## Homo sapiens C3orf38 Uncharacterized protein C3orf38

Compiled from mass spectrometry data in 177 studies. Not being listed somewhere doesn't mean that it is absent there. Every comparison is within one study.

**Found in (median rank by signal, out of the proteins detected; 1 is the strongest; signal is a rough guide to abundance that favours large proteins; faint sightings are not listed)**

  Huh7 cells (Homo sapiens with MERS coronavirus)	no. 2500 of 6900 (1 study)
  fibroblasts (Homo sapiens with Human betaherpesvirus 5)	no. 2600 of 6900 (1 study)
  T-ALL cells	no. 2800 of 7500 (1 study)
  OV231 cells	no. 2800 of 7200 (1 study)
  telencephalic organoids	no. 2600 of 5900 (1 study)
  lymphoma cell lines	no. 3200 of 9100 (1 study)
  1321N1 cells	no. 3600 of 11000 (1 study)
  CD4+ CAR-T cells	no. 2500 of 5100 (1 study)
  fibroblasts	no. 3000 of 6800 (1 study)
  iPSC-derived macrophages	no. 3400 of 9100 (1 study)
  A2780 cells	no. 3100 of 7600 (2 studies, 2000 to 4300)
  prostate tumor orthograft (Homo sapiens with Mus musculus)	no. 2000 of 3100 (1 study)
  meibomian gland carcinoma cells	no. 2300 of 3800 (1 study)
  HEK293T cells	no. 3300 of 7300 (13 studies, middle half 2900 to 5000)
  double-positive cells	no. 3000 of 5800 (1 study)
  MCF7 and T47D cells	no. 3400 of 7400 (1 study)
  TIG-3 cells	no. 3200 of 6700 (1 study)
  RC-K8 cells	no. 3600 of 7800 (1 study)
  QBI-293 cells	no. 3400 of 7000 (1 study)
  neurons	no. 3100 of 5800 (1 study)
  iPS cells	no. 3500 of 7100 (2 studies, 2600 to 4500)
  SW480 cells	no. 3900 of 8500 (1 study)
  HaCaT cells (Homo sapiens with Human alphaherpesvirus 1)	no. 3400 of 6600 (1 study)
  U937 cells	no. 3100 of 5200 (2 studies, 1900 to 4200)
  OVCAR-3 cells	no. 4000 of 8700 (2 studies, 3100 to 5000)
  Huh7 cells (Homo sapiens with Severe acute respiratory syndrome coronavirus 2)	no. 3800 of 7600 (1 study)
  HUVEC	no. 3900 of 7900 (2 studies, 2100 to 5600)
  AMO-1 cells	no. 3200 of 5300 (1 study)
  proximal tubular epithelial cells	no. 3500 of 6400 (1 study)
  hESC-derived organoids	no. 3700 of 7200 (1 study)
  MM.1S cells	no. 3600 of 6800 (2 studies, 3200 to 4100)
  D283 Med cells	no. 4400 of 9600 (1 study)
  Merkel cell carcinoma xenograft tumor (Homo sapiens with Mus musculus)	no. 4600 of 11000 (1 study)
  143B cells	no. 3000 of 4500 (1 study)
  iPSC-derived neurons	no. 4100 of 8200 (2 studies, 2500 to 5800)
  Hs 578T cells	no. 3400 of 5500 (1 study)
  stem cell-derived cerebral organoids	no. 3500 of 5600 (1 study)
  HEK293T cells (Homo sapiens with Severe acute respiratory syndrome coronavirus 2)	no. 3400 of 5200 (1 study)
  MRC-5 cells (Homo sapiens with Simian adenovirus Y25 with Severe acute respiratory syndrome coronavirus 2)	no. 3600 of 5900 (1 study)
  Huh7 cells (Homo sapiens with SARS coronavirus)	no. 3800 of 6500 (1 study)
  mesangial cells	no. 3900 of 6800 (1 study)
  SNU-C5 cells (Homo sapiens with Escherichia coli)	no. 4500 of 9100 (1 study)
  brain	no. 3500 of 5500 (2 studies, 2600 to 4400)
  iPSC-derived astrocytes (Homo sapiens with JC polyomavirus)	no. 4200 of 7600 (1 study)
  GSC456 glioblastoma stem cells	no. 4000 of 7000 (1 study)
  1BR3-hTERT cells	no. 4100 of 7400 (1 study)
  A549 cells	no. 4300 of 8000 (8 studies, middle half 4100 to 4800)
  organotypic epidermis	no. 3900 of 6700 (1 study)
  SNU-C5 cells	no. 4300 of 8000 (1 study)
  NT2-D1 cells	no. 3400 of 5000 (1 study)
  MRC-5 cells	no. 3800 of 5900 (1 study)
  monocyte-derived macrophages	no. 3700 of 5800 (1 study)
  THP-1 cells	no. 3900 of 6200 (1 study)
  RKO cells	no. 3800 of 5900 (1 study)
  induced neurons	no. 4400 of 8000 (2 studies, 3800 to 5000)
  iPSC-derived neuronal cells	no. 4300 of 7600 (1 study)
  trophectoderm-like cells	no. 4600 of 8600 (1 study)
  induced pluripotent stem cells	no. 4400 of 8000 (7 studies, 2700 to 6100)
  HaCaT cells	no. 4500 of 8100 (2 studies, 3400 to 5600)
  Ramos cells	no. 4100 of 6600 (1 study)
  neural progenitor cells	no. 4300 of 7300 (3 studies, 2900 to 4900)
  RS4;11 cells	no. 3800 of 5800 (1 study)
  DLD-1 cells	no. 4900 of 9300 (2 studies, 4800 to 4900)
  K029A cells	no. 4100 of 6600 (1 study)
  kidney tubular epithelial cells	no. 4800 of 9200 (1 study)
  ARPE-19 cells	no. 4600 of 8300 (1 study)
  293T cells (Homo sapiens with Severe acute respiratory syndrome coronavirus 2)	no. 4400 of 7600 (1 study)
  skin organoid epidermis	no. 4300 of 7100 (1 study)
  OVCAR-8 cells	no. 4100 of 6600 (1 study)
  SEM cells	no. 4600 of 8100 (1 study)
  293T cells	no. 4500 of 7600 (1 study)
  embryoid bodies	no. 5000 of 9500 (1 study)
  MDA-MB-468 cells	no. 5300 of 11000 (1 study)
  Huh7 cells	no. 4800 of 8700 (4 studies, 2900 to 6100)
  MDA-MB-231 cells	no. 3900 of 5700 (5 studies, 1700 to 5600)
  LM2 cells	no. 4400 of 7400 (1 study)
  U2OS cells	no. 4500 of 7700 (6 studies, 3400 to 5800)
  embryonic stem cells	no. 4900 of 9000 (3 studies, 4200 to 5700)
  HCCLM3 cells	no. 3900 of 5800 (1 study)
  OV81.2 cells	no. 4400 of 7200 (1 study)
  cholangiocytes	no. 4500 of 7500 (1 study)
  HT-1080 cells	no. 4900 of 8900 (1 study)
  blastocyst	no. 4000 of 5800 (1 study)
  LS1034 cells	no. 4700 of 7900 (1 study)
  cardiac organoids	no. 4300 of 6600 (1 study)
  PANC-1 cells	no. 5000 of 8600 (1 study)
  LS180 cells	no. 5600 of 11000 (1 study)
  HCT116 cells	no. 4800 of 7800 (7 studies, 3600 to 5900)
  giant cell tumor of bone cells	no. 4600 of 7000 (1 study)
  WM239A cells	no. 4600 of 7200 (1 study)
  Ishikawa cells	no. 4500 of 6800 (1 study)
  MCF-7 cells	no. 4800 of 7400 (9 studies, middle half 4100 to 5300)
  A549 cells (Homo sapiens with Influenza A virus)	no. 5200 of 8800 (2 studies, 4800 to 5600)
  PC-3 cells	no. 4900 of 7700 (2 studies, 4200 to 5500)
  PSN1 cells	no. 5200 of 8900 (1 study)
  TEX cells	no. 4600 of 6800 (1 study)
  lentoid bodies	no. 5200 of 8700 (1 study)
  mesenchymal stem cells	no. 4900 of 7500 (1 study)
  articular chondrocytes	no. 4800 of 7200 (1 study)
  iPSC-derived endothelial cells	no. 4600 of 6700 (1 study)
  HFFF2 cells	no. 4600 of 6700 (1 study)
  umbilical vein endothelial cells	no. 4600 of 6700 (1 study)
  Calu-3 cells (Homo sapiens with Severe acute respiratory syndrome coronavirus 2)	no. 4900 of 7400 (1 study)
  A375 cells	no. 5200 of 8500 (2 studies, 4700 to 5700)
  glioblastoma cells	no. 5300 of 8700 (2 studies, 4100 to 6600)
  HMy2.C1R cells	no. 5000 of 7700 (1 study)
  Flp-In T-REx 293 cells	no. 5200 of 8300 (1 study)
  bone marrow mesenchymal stem cells	no. 4900 of 7100 (1 study)
  K562 cells	no. 5200 of 7900 (2 studies, 5100 to 5200)
  LNCaP cells	no. 5500 of 8800 (1 study)
  HMC3 cells	no. 5300 of 8200 (1 study)
  mobilized peripheral blood CD34+ cells	no. 5300 of 8300 (1 study)
  microglia	no. 5000 of 7200 (1 study)
  SH-SY5Y cells	no. 5700 of 9400 (3 studies, 5400 to 5700)
  leukemic stem/progenitor cells	no. 5200 of 7800 (1 study)
  HAP1 cells	no. 5000 of 7200 (3 studies, 4800 to 6200)
  Jurkat cells	no. 5200 of 7700 (5 studies, 3400 to 5800)
  HEK293 cells	no. 5500 of 8400 (8 studies, middle half 5200 to 6000)
  SW1463 cells	no. 5600 of 8600 (1 study)
  MV4-11 cells	no. 5600 of 8400 (2 studies, 5100 to 6200)
  SK-MEL-28 cells	no. 6400 of 11000 (1 study)
  foreskin fibroblasts	no. 6000 of 9000 (1 study)
  iPSC-derived cardiomyocytes	no. 7400 of 11000 (1 study)

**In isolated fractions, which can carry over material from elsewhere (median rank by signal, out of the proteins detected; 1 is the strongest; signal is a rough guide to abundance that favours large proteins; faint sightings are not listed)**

  RPE1 cells, chromatin	no. 1200 of 4600 (1 study)

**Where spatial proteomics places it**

  cytosol, including cytoskeleton	HCC827 cells, NCI-H322 cells
  nucleus	HEK293 cells
  cytosol	SGBS preadipocytes

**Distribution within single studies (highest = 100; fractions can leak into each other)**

  fractions of neural stem cells: nucleus 100, whole 45, cytosol 38

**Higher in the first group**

  NS1 G184R vs NS1 G184 virus (dsRNA-binding mutant, F103/M106 background) [human A549 cells]: 2.7-fold (n=6)
  EBV infection (4 days) vs uninfected [primary B cells isolated from human peripheral blood and cultured]: 1.4-fold (n=3)
  EBV infection (7 days) vs uninfected [primary B cells isolated from human peripheral blood and cultured]: 1.3-fold (n=3)
  96 h after BCR stimulation vs before stimulation [primary chronic lymphocytic leukemia B cells from peripheral blood of patients, cultured ex vivo]: 1.7-fold (n=6)
  covalent PIN1 inhibitor CL41 vs DMSO [cultured human cells]: 1.4-fold (n=2)
  covalent PIN1 inhibitor CL71 vs DMSO [cultured human cells]: 1.3-fold (n=2)
  chronic heat stress 39 °C for 4 days vs 37 °C, Hsp90α knockout [human HEK293T cells]: 1.6-fold (n=3)
  MG132 vs DMSO in complete medium [human HEK293T cells]: 2.3-fold (n=4)
  MG132 vs DMSO in cysteine-free medium [human HEK293T cells]: 1.8-fold (n=4)
  MERS-CoV infection (24 h) vs mock [human Huh7 hepatoma cells]: 1.3-fold (n=3)
  day 8 vs day 0 of neuronal differentiation [H9 human embryonic stem cells differentiating into induced neurons by NGN2 induction]: 1.4-fold (n=2)
  day 10 vs day 0 of neuronal differentiation [H9 human embryonic stem cells differentiating into induced neurons by NGN2 induction]: 1.3-fold (n=2)
  pro-fibrotic conditions (no bFGF, higher seeding density) vs control (bFGF) [decellularized extracellular matrix deposited by iPSC-derived cardiac fibroblasts]: 2.8-fold (n=3)
  chronic BRAF-inhibitor resistant vs parental, both DMSO-treated [human K029A melanoma cells]: 1.5-fold (n=3)
  FGF2 (24 h) vs control [human MCF-7 breast cancer cells]: 1.7-fold (n=3)
  FGF4 (24 h) vs control [human MCF-7 breast cancer cells]: 1.5-fold (n=3)
  co-culture with neural progenitor cells vs spheroids alone [human MCF-7 breast cancer cells FACS-sorted from 3D spheroids]: 1.3-fold (n=4)
  PC3 prostate cancer cells vs benign RWPE-1 cells, both in MEM [human PC3 prostate cancer cells vs human RWPE-1 benign prostate epithelial cells]: 1.6-fold (n=3)
  day 18 vs day 0 of neuronal induction, 3D culture [human ReNcell neural stem cells differentiated into neurons]: 1.4-fold (n=2)

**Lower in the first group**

  FBL knockdown vs scrambled control, 96 h [cultured human cells]: 1.3-fold (n=3)
  MVA infection (8 h) vs mock-infected [human HFFF-TERT telomerase-immortalised foreskin fibroblasts]: 4.1-fold (n=2)
  MVA infection (12 h) vs mock-infected [human HFFF-TERT telomerase-immortalised foreskin fibroblasts]: 4-fold (n=2)
  MVA infection (18 h) vs mock-infected [human HFFF-TERT telomerase-immortalised foreskin fibroblasts]: 3.7-fold (n=2)
  MVA infection with cytosine arabinoside (18 h) vs mock-infected [human HFFF-TERT telomerase-immortalised foreskin fibroblasts]: 2.6-fold (n=2)
  Torin2 (24 h) vs DMSO [human HMC3 microglial cells]: 1.9-fold (n=3)
  day 7 of neuronal differentiation vs undifferentiated iPSCs [human KOLF2.1J iPSCs differentiated into neurons in culture]: 1.7-fold (n=5)
  day 10 of neuronal differentiation vs undifferentiated iPSCs [human KOLF2.1J iPSCs differentiated into neurons in culture]: 2.2-fold (n=5)
  day 14 of neuronal differentiation vs undifferentiated iPSCs [human KOLF2.1J iPSCs differentiated into neurons in culture]: 2.3-fold (n=5)
  day 21 of neuronal differentiation vs undifferentiated iPSCs [human KOLF2.1J iPSCs differentiated into neurons in culture]: 2-fold (n=5)
  day 28 of neuronal differentiation vs undifferentiated iPSCs [human KOLF2.1J iPSCs differentiated into neurons in culture]: 2.7-fold (n=5)
  day 5 vs day 3 of doxycycline-induced NGN3 differentiation [human NGN3-inducible iPSC-derived neurons (NGN3m line) differentiated in culture]: quantified only in Day 3 (n=3)
  day 21 of differentiation vs day 0 iPSCs [human Ff-I01 iPSCs differentiated into hepatocyte-like cells in 2D culture]: 3.2-fold (n=3)
  10 nM R1881 vs ethanol vehicle [human LNCaP cells grown in charcoal-stripped serum medium]: 1.8-fold (n=3)
  compound T (48 h) vs DMSO [human LNCaP cells]: 1.5-fold (n=3)
  PRLX-93936 (500 nM, 10 h) vs DMSO [human PANC-1 pancreatic cancer cells]: 1.5-fold (n=3)
  500 nM brequinar (7 days) vs DMSO [human PaTu-8902 pancreatic cancer cells]: 1.6-fold (n=3)
  5 uM brequinar (7 days) vs DMSO [human PaTu-8902 pancreatic cancer cells]: 1.6-fold (n=3)
  compound T (48 h) vs DMSO [human PC3 cells]: 1.8-fold (n=3)
  enlarged cells vs contact-inhibited cells, both in palbociclib for 6 days [human RPE1 cells arrested in G1 with palbociclib]: 1.3-fold (n=3)
  retinoic acid in 10% FBS for 6 days vs undifferentiated [human SH-SY5Y neuroblastoma cells]: 4.6-fold (n=3)
  MVA infection (12 h) vs mock-infected (12 h) [PMA-differentiated human THP-1 macrophages]: 1.5-fold (n=2)

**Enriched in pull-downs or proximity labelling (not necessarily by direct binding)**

  IQGAP3 promoter region 2 DNA pull-down vs control pull-down [biotinylated DNA pull-downs from nuclear extracts of human glioblastoma stem cells]: 6.4-fold (n=2)
  FLAG-USP19 pull-down vs FLAG-MXRA8 pull-down [anti-FLAG pull-downs from human HEK293T cells]: 3.3-fold (n=4)
  anti-TBX5 pull-down vs control [anti-TBX5 pull-downs from nuclear extracts of human iPSC-derived cardiac progenitors]: quantified only in TBX5 (n=3)
  CXXC1 pull-down vs IgG control [anti-IgG, anti-CXXC1 and anti-SETD1 immunoprecipitations from human multiple myeloma cells]: quantified only in CXXC1 IP (n=4)

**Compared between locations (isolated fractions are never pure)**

  microsomes vs cell lysate [human HEK293T cells expressing cleavable epitope-tagged SEC61b]: 1.6-fold lower (n=3)
  nucleus vs whole cell input [human neural stem cells]: 2.2-fold higher (n=4)
  nucleus vs cytosol [human neural stem cells]: 2.6-fold higher (n=4)
  hSYN1::dTomato+ neurons vs SOX2::EGFP+ progenitors at day 60 [Homo sapiens]: 1.7-fold lower (n=3)
  hSYN1::dTomato+ neurons vs SOX2::EGFP+ progenitors at day 90 [Homo sapiens]: 1.6-fold lower (n=3)
  hSYN1::dTomato+ neurons vs SOX2::EGFP+ progenitors at day 120 [Homo sapiens]: 1.4-fold lower (n=3)

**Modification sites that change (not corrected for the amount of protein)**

  T110 phosphorylation (Q5JPI3): USP7 inhibitor (2 h) vs untreated [human retinal pigment epithelial cells]: 1.7-fold higher (n=3)
  T110 phosphorylation (Q5JPI3): USP7 inhibitor (4 h) vs untreated [human retinal pigment epithelial cells]: 2.4-fold higher (n=2)
  T110 phosphorylation (Q5JPI3): okadaic acid vs untreated [human retinal pigment epithelial cells]: 2-fold higher (n=3)